**Jasper JIL-1 anchoring and stabilizing protein, isoform A, Drosophila melanogaster**

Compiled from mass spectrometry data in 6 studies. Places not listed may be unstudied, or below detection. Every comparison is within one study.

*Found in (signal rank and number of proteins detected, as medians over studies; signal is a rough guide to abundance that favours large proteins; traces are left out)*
• embryo; no. 840 of 1600 (1 study)
• prepupa; no. 2100 of 6900 (1 study)
• larva; no. 2100 of 5100 (2 studies, 1800 to 2500)
• testis; no. 3800 of 5700 (1 study)

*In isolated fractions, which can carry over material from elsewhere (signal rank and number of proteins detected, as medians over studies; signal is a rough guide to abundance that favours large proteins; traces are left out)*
• L2-4 cells, chromatin; no. 270 of 3400 (1 study)
• Kc167 cells, nucleus; no. 600 of 3600 (1 study)
• L2-4 cells, final pellet; no. 650 of 3300 (1 study)
• L2-4 cells, soluble nuclear extract; no. 720 of 3800 (1 study)
• L2-4 cells, cytoplasm; no. 990 of 3300 (1 study)